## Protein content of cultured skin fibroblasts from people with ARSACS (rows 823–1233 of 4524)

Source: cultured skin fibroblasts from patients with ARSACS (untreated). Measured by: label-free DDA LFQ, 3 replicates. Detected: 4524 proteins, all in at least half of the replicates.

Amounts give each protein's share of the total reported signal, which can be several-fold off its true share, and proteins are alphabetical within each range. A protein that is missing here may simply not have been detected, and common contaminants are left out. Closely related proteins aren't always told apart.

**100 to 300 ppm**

| gene name | accession |
| --- | --- |
| AARS1 | P49588 |
| ABCB6 | Q9NP58 |
| ABCE1 | P61221 |
| ABCF1 | Q8NE71 |
| ABI1 | Q8IZP0 |
| ACAA1 | P09110 |
| ACAA2 | P42765 |
| ACAT1 | P24752 |
| ACOT2 | P49753 |
| ACOT7 | O00154 |
| ADK | P55263 |
| ADSL | P30566 |
| ADSS2 | P30520 |
| AKR1C3 | P42330 |
| AKR7A2 | O43488 |
| ALDH7A1 | P49419 |
| ALDH9A1 | P49189 |
| ANP32E | Q9BTT0 |
| AP1B1 | Q10567 |
| AP1M1 | Q9BXS5 |
| AP2M1 | Q96CW1 |
| AP2S1 | P53680 |
| AP3B1 | O00203 |
| AP3D1 | O14617 |
| APMAP | Q9HDC9 |
| APRT | P07741 |
| ARF6 | P62330 |
| ARFIP1 | P53367 |
| ARL1 | P40616 |
| ASAH1 | Q13510 |
| ASL | P04424 |
| ASS1 | P00966 |
| ATAD3A | Q9NVI7 |
| ATP1B3 | P54709 |
| ATP5MK | Q96IX5 |
| ATP6V1E1 | P36543 |
| ATP6V1G1 | O75348 |
| AZI2 | Q9H6S1 |
| BAG2 | O95816 |
| BAG3 | O95817 |
| BAX | Q07812 |
| BLVRB | P30043 |
| BRK1 | Q8WUW1 |
| BUB3 | O43684 |
| BZW1 | Q7L1Q6 |
| C11orf68 | Q9H3H3 |
| CACNA2D1 | P54289 |
| CARS1 | P49589 |
| CBFB | Q13951 |
| CBX3 | Q13185 |
| CD151 | P48509 |
| CD68 | P34810 |
| CDC27 | P30260 |
| CDC37 | Q16543 |
| CDO1 | Q16878 |
| CERS2 | Q96G23 |
| CHMP4B | Q9H444 |
| CHORDC1 | Q9UHD1 |
| CIRBP | Q14011 |
| CNDP2 | Q96KP4 |
| CNPY2 | Q9Y2B0 |
| COL12A1 | Q99715 |
| COL8A1 | P27658 |
| COPS2 | P61201 |
| COPS3 | Q9UNS2 |
| COPS5 | Q92905 |
| COPS6 | Q7L5N1 |
| COPS8 | Q99627 |
| COPZ1 | P61923 |
| CORO1B | Q9BR76 |
| COX5B | P10606 |
| CPNE1 | Q99829 |
| CRK | P46108 |
| CRYZ | Q08257 |
| CSDE1 | O75534 |
| CSNK2A1/CSNK2A3 | P68400 |
| CSPG4 | Q6UVK1 |
| CTNNB1 | P35222 |
| CTNND1 | O60716 |
| CYB5A | P00167 |
| CYBRD1 | Q53TN4 |
| CYFIP1 | Q7L576 |
| CZIB | Q9NWV4 |
| DAB2 | P98082 |
| DDAH1 | O94760 |
| DDT/DDTL | P30046 |
| DDX41 | Q9UJV9 |
| DDX6 | P26196 |
| DECR1 | Q16698 |
| DEGS1 | O15121 |
| DHRS7 | Q9Y394 |
| DLD | P09622 |
| DNAH2 | Q9P225 |
| DNAJB11 | Q9UBS4 |
| DNAJB4 | Q9UDY4 |
| DNAJC8 | O75937 |
| DNM2 | P50570 |
| DNPH1 | O43598 |
| DPP3 | Q9NY33 |
| DPP4 | P27487 |
| DTYMK | P23919 |
| DYNC1LI1 | Q9Y6G9 |
| DYNC1LI2 | O43237 |
| DYNLRB1 | Q9NP97 |
| ECHS1 | P30084 |
| ECI2 | O75521 |
| EEA1 | Q15075 |
| EHD4 | Q9H223 |
| EIF1AX | P47813 |
| EIF2S2 | P20042 |
| EIF3G | O75821 |
| EIF3H | O15372 |
| EIF3M | Q7L2H7 |
| EIF4A3 | P38919 |
| EIF5B | O60841 |
| ELAVL1 | Q15717 |
| EMD | P50402 |
| ENG | P17813 |
| EPDR1 | Q9UM22 |
| ERLIN1 | O75477 |
| ERO1A | Q96HE7 |
| ETF1 | P62495 |
| ETFA | P13804 |
| ETFB | P38117 |
| FAF2 | Q96CS3 |
| FAM120A | Q9NZB2 |
| FAM3C | Q92520 |
| FAM98A | Q8NCA5 |
| FARSA | Q9Y285 |
| FARSB | Q9NSD9 |
| FBL | P22087 |
| FEN1 | P39748 |
| FERMT2 | Q96AC1 |
| FHL1 | Q13642 |
| FIS1 | Q9Y3D6 |
| FKBP2 | P26885 |
| FKBP4 | Q02790 |
| FTL | P02792 |
| FUBP1 | Q96AE4 |
| FUBP3 | Q96I24 |
| FXR1 | P51114 |
| GATD3 | P0DPI2 |
| GBP1 | P32455 |
| GCLM | P48507 |
| GCN1 | Q92616 |
| GET3 | O43681 |
| GLG1 | Q92896 |
| GLIPR2 | Q9H4G4 |
| GLRX | P35754 |
| GLRX3 | O76003 |
| GMPPB | Q9Y5P6 |
| GNB2 | P62879 |
| GNPDA2 | Q8TDQ7 |
| GOLIM4 | O00461 |
| GOLM1 | Q8NBJ4 |
| GOT1 | P17174 |
| GPX8 | Q8TED1 |
| GSR | P00390 |
| GSTK1 | Q9Y2Q3 |
| GSTM1 | P09488 |
| GSTM2 | P28161 |
| GSTM3 | P21266 |
| GSTT2B/GSTT2 | P0CG30 |
| GYG1 | P46976 |
| H2AZ2/H2AZ1 | Q71UI9 |
| HACD3 | Q9P035 |
| HEXA | P06865 |
| HIP1 | O00291 |
| HNRNPF | P52597 |
| HNRNPH2 | P55795 |
| HNRNPH3 | P31942 |
| HP1BP3 | Q5SSJ5 |
| HPCAL1 | P37235 |
| HPRT1 | P00492 |
| HSBP1 | O75506 |
| HSD17B12 | Q53GQ0 |
| IER3IP1 | Q9Y5U9 |
| IFIT1 | P09914 |
| IMPDH2 | P12268 |
| ITGA2 | P17301 |
| KARS1 | Q15046 |
| KLC1 | Q07866 |
| KPNA2 | P52292 |
| KPNA3 | O00505 |
| KTN1 | Q86UP2 |
| LAMTOR1 | Q6IAA8 |
| LAMTOR3 | Q9UHA4 |
| LETM1 | O95202 |
| LIMA1 | Q9UHB6 |
| LMF2 | Q9BU23 |
| LMNB1 | P20700 |
| LNPEP | Q9UIQ6 |
| LRP1 | Q07954 |
| LRPPRC | P42704 |
| LTA4H | P09960 |
| MAP1A | P78559 |
| MAP2K1 | Q02750 |
| MAP2K3 | P46734 |
| MBD4 | O95243 |
| MBOAT7 | Q96N66 |
| MCTS1/MCTS2 | Q9ULC4 |
| MESD | Q14696 |
| MGLL | Q99685 |
| MLEC | Q14165 |
| MMP14 | P50281 |
| MOB1B/MOB1A | Q7L9L4 |
| MSRA | Q9UJ68 |
| MT2A/MT1X/MT1G | P02795 |
| MTCH2 | Q9Y6C9 |
| MYADM | Q96S97 |
| MYO1B | O43795 |
| MYO1D | O94832 |
| NAA15 | Q9BXJ9 |
| NANS | Q9NR45 |
| NCEH1 | Q6PIU2 |
| NDUFA5 | Q16718 |
| NDUFB10 | O96000 |
| NDUFB11 | Q9NX14 |
| NDUFS3 | O75489 |
| NEDD8 | Q15843 |
| NEU1 | Q99519 |
| NFKB1 | P19838 |
| NMT1 | P30419 |
| NNT | Q13423 |
| NOMO2/NOMO3 | Q5JPE7 |
| NSF | P46459 |
| NSFL1C | Q9UNZ2 |
| NUCB1 | Q02818 |
| NUCB2 | P80303 |
| NUDC | Q9Y266 |
| NUP35 | Q8NFH5 |
| NUP98 | P52948 |
| NXN | Q6DKJ4 |
| OGDH | Q02218 |
| OLA1 | Q9NTK5 |
| OSTF1 | Q92882 |
| PACSIN2 | Q9UNF0 |
| PAFAH1B3 | Q15102 |
| PAICS | P22234 |
| PAK2 | Q13177 |
| PAPSS2 | O95340 |
| PCNA | P12004 |
| PCYOX1 | Q9UHG3 |
| PCYT1A | P49585 |
| PDCD5 | O14737 |
| PDCD6 | O75340 |
| PDHB | P11177 |
| PDIA5 | Q14554 |
| PDLIM4 | P50479 |
| PDLIM5 | Q96HC4 |
| PFDN2 | Q9UHV9 |
| PFDN4 | Q9NQP4 |
| PFDN6 | O15212 |
| PGM2 | Q96G03 |
| PIN1 | Q13526 |
| PITRM1 | Q5JRX3 |
| PLOD3 | O60568 |
| PML | P29590 |
| POFUT1 | Q9H488 |
| PPIC | P45877 |
| PPP1R14B | Q96C90 |
| PPP1R7 | Q15435 |
| PPP2R2A | P63151 |
| PPP3CA | Q08209 |
| PRKACA | P17612 |
| PRKAR2A | P13861 |
| PRKCA | P17252 |
| PRMT5 | O14744 |
| PRNP | P04156 |
| PRRC1 | Q96M27 |
| PSAP | P07602 |
| PSAT1 | Q9Y617 |
| PSMA3 | P25788 |
| PSMB3 | P49720 |
| PSMB7 | Q99436 |
| PSMC4 | P43686 |
| PSMD12 | O00232 |
| PSMD3 | O43242 |
| PSMD4 | P55036 |
| PSMD5 | Q16401 |
| PSMD7 | P51665 |
| PSMD8 | P48556 |
| PSME3 | P61289 |
| PTGR1 | Q14914 |
| PTMS | P20962 |
| RAB13 | P51153 |
| RAB18 | Q9NP72 |
| RAB1B | Q9H0U4 |
| RAB21 | Q9UL25 |
| RAB8A | P61006 |
| RAI14 | Q9P0K7 |
| RANGAP1 | P46060 |
| RBBP4 | Q09028 |
| RBBP7 | Q16576 |
| RBCK1 | Q9BYM8 |
| RBM8A | Q9Y5S9 |
| RBMS1 | P29558 |
| RCN2 | Q14257 |
| RDX | P35241 |
| REEP5 | Q00765 |
| RER1 | O15258 |
| REXO2 | Q9Y3B8 |
| RFTN1 | Q14699 |
| RHOC | P08134 |
| RIC8A | Q9NPQ8 |
| RNPEP | Q9H4A4 |
| ROCK2 | O75116 |
| RPL38 | P63173 |
| RPS29 | P62273 |
| RPS6KB1 | P23443 |
| RRAS | P10301 |
| RRAS2 | P62070 |
| RTRAF | Q9Y224 |
| RUVBL2 | Q9Y230 |
| SCRN1 | Q12765 |
| SDF4 | Q9BRK5 |
| SDHA | P31040 |
| SEC11A | P67812 |
| SEC63 | Q9UGP8 |
| SELENOM | Q8WWX9 |
| SEMA7A | O75326 |
| SEPTIN8 | Q92599 |
| SERPINB6 | P35237 |
| SF1 | Q15637 |
| SF3B1 | O75533 |
| SH3GL1 | Q99961 |
| SHMT2 | P34897 |
| SLC1A5 | Q15758 |
| SLC25A1 | P53007 |
| SLC25A24 | Q6NUK1 |
| SLIRP | Q9GZT3 |
| SLK | Q9H2G2 |
| SMAP | O00193 |
| SMARCC1 | Q92922 |
| SMS | P52788 |
| SNRNP70 | P08621 |
| SNRPD1 | P62314 |
| SNRPE | P62304 |
| SNRPG/SNRPGP15 | P62308 |
| SNX6 | Q9UNH7 |
| SPARC | P09486 |
| SPCS1 | Q9Y6A9 |
| SPCS3 | P61009 |
| SQOR | Q9Y6N5 |
| SRI | P30626 |
| SRM | P19623 |
| SRP14 | P37108 |
| SRP54 | P61011 |
| SRP9 | P49458 |
| SRSF10 | O75494 |
| SRSF7 | Q16629 |
| SSB | P05455 |
| SSBP1 | Q04837 |
| STAM2 | O75886 |
| STOM | P27105 |
| STX12 | Q86Y82 |
| STX7 | O15400 |
| SUGT1 | Q9Y2Z0 |
| SUMF2 | Q8NBJ7 |
| SWAP70 | Q9UH65 |
| SYNE3 | Q6ZMZ3 |
| SYPL1 | Q16563 |
| TARDBP | Q13148 |
| TAX1BP3 | O14907 |
| TBCB | Q99426 |
| TBK1 | Q9UHD2 |
| TECR | Q9NZ01 |
| TFRC | P02786 |
| TICAM2/TMED7 | Q86XR7 |
| TM9SF3 | Q9HD45 |
| TMBIM1 | Q969X1 |
| TMEM109 | Q9BVC6 |
| TMEM205 | Q6UW68 |
| TMPO | P42166 |
| TMX1 | Q9H3N1 |
| TMX3 | Q96JJ7 |
| TOLLIP | Q9H0E2 |
| TOM1 | O60784 |
| TOMM34 | Q15785 |
| TOR1AIP1 | Q5JTV8 |
| TRA2B | P62995 |
| TRIM25 | Q14258 |
| TRIM28 | Q13263 |
| TRIP6 | Q15654 |
| TWF1 | Q12792 |
| TXLNA | P40222 |
| TXNDC12 | O95881 |
| TXNDC17 | Q9BRA2 |
| TXNL1 | O43396 |
| U2AF1 | Q01081 |
| U2AF2 | P26368 |
| UBE2D3/UBE2D2 | P61077 |
| UFM1 | P61960 |
| UGGT1 | Q9NYU2 |
| UPF1 | Q92900 |
| UQCRC1 | P31930 |
| UROD | P06132 |
| USO1 | O60763 |
| USP14 | P54578 |
| USP7 | Q93009 |
| VASP | P50552 |
| VBP1 | P61758 |
| VDAC3 | Q9Y277 |
| VPS26A | O75436 |
| VPS29 | Q9UBQ0 |
| XPO1 | O14980 |
| YAP1 | P46937 |
| YIPF5 | Q969M3 |
| YTHDF3 | Q7Z739 |
| ZMPSTE24 | O75844 |
| ZNF207 | O43670 |